Title: Bos taurus FUNDC2 – FUN14 domain-containing protein 2 [Q8MJN0]

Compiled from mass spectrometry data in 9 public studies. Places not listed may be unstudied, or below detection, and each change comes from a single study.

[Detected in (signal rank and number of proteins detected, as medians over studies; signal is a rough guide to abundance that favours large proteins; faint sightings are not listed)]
• sperm — no. 220 of 1700 (3 studies, 200 to 230)
• 8-12 cell embryo — no. 870 of 1600 (1 study)
• testis — no. 1700 of 4400 (1 study)
• 4-6 cell embryo — no. 1000 of 1600 (1 study)
• myoblasts — no. 2000 of 4800 (1 study)
• kidney — no. 2400 of 5200 (1 study)
• anterior pituitary — no. 2200 of 3800 (1 study)

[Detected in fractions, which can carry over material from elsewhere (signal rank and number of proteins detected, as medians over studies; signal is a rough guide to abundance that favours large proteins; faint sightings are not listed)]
• heart, mitochondria — no. 230 of 3500 (1 study)